**Extended synaptotagmin 2 (ESYT2), Equus caballus**

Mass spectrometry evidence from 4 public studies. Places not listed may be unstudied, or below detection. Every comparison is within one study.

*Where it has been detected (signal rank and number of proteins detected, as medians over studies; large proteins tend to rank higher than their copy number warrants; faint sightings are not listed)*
- myofibroblasts	no. 430 of 3200 (1 study)
- deep digital flexor tendon	no. 660 of 3900 (1 study)
- superficial digital flexor tendon	no. 710 of 4600 (1 study)
- common digital extensor tendon	no. 670 of 3800 (1 study)
- articular cartilage	no. 940 of 3000 (1 study)
- left ventricle	no. 1800 of 4500 (1 study)
- right atrium	no. 1900 of 4800 (1 study)
- left atrium	no. 1900 of 4500 (1 study)
- right ventricle	no. 1900 of 4600 (1 study)